Title: eIF-2-alpha kinase activator GCN1 (GCN1) in Saccharomyces cerevisiae [P33892]

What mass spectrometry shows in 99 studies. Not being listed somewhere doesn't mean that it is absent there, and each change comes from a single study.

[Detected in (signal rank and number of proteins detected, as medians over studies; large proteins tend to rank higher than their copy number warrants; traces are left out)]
- cultured cells — #380 of 3000 (87 studies, middle half 190 to 660)
- meiotic cells — #540 of 2600 (1 study)
- colonies — #530 of 2500 (1 study)

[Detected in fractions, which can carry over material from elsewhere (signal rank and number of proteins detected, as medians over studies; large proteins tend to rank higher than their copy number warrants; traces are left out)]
- cultured cells, carbonate-washed membranes — #21 of 2900 (1 study)
- cultured cells, crude membranes — #27 of 3500 (1 study)
- cultured cells, ER membranes, Elo3 immunoisolation — #30 of 2100 (1 study)
- cultured cells, ribosomes — #31 of 1900 (1 study)
- cultured cells, ER membranes, Rtn1 immunoisolation — #97 of 1600 (1 study)
- cultured cells, insoluble fraction — #150 of 3000 (2 studies, 76 to 230)
- cultured cells, chromatin — #200 of 4300 (2 studies, 140 to 260)
- cultured cells, polysome fraction F4 — #110 of 810 (1 study)
- cultured cells, heavy polysome fraction F5 — #110 of 680 (1 study)
- cultured cells, vacuoles — #160 of 1200 (2 studies, 150 to 160)
- cultured cells, polysome fraction F2 (disomes) — #140 of 920 (1 study)
- cultured cells, polysome fraction F3 — #140 of 840 (1 study)
- cultured cells, monosome fraction F1 — #180 of 1000 (1 study)
- cultured cells, 78,000 g pellet — #330 of 2800 (1 study)
- cultured cells, vacuolar membrane — #360 of 2600 (1 study)
- cultured cells, 24,000 g pellet — #450 of 3400 (1 study)
- cultured cells, soluble fraction — #380 of 2200 (4 studies, 260 to 450)
- cultured cells, nucleus — #480 of 3400 (2 studies, 160 to 810)
- cultured cells, cytosol — #550 of 2600 (1 study)
- cultured cells, 12,000 g pellet — #770 of 3600 (1 study)

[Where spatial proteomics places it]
- cytosol — yeast cells

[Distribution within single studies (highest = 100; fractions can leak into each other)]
- fractions of cultured cells: 78,000 g pellet 100, 24,000 g pellet 80, cytosol 66, 12,000 g pellet 49, down to 3,000 g pellet 27

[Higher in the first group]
- soluble fraction of Saccharomyces cerevisiae cultures | 37 °C for 30 min then recovery at 25 °C vs 25 °C | 1.9x (n=3)
- chromatin fraction of alpha-factor G1-arrested Saccharomyces cerevisiae cells | Zeocin vs untreated, in wild-type cells | 1.4x (n=3)
- Saccharomyces cerevisiae BY4741 yeast cells | spe1 deletion vs wild type, both under 6 h nitrogen starvation | 1.6x (n=4)
- mitochondria isolated from Saccharomyces cerevisiae YPH499 cells | 37 °C vs 23 °C in wild type | 1.7x (n=4)

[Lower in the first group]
- soluble fraction of Saccharomyces cerevisiae cultures | 46 °C for 30 min vs 25 °C | 11x (n=3)

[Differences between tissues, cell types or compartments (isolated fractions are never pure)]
- Saccharomyces cerevisiae cells expressing Elo3 bait grown in SCD complete medium | Elo3-isolated ER membranes vs whole cell lysate | 2.6x higher (n=3)
- Saccharomyces cerevisiae cells expressing Rtn1 bait grown in SCD complete medium | Rtn1-isolated ER membranes vs whole cell lysate | 2.6x higher (n=3)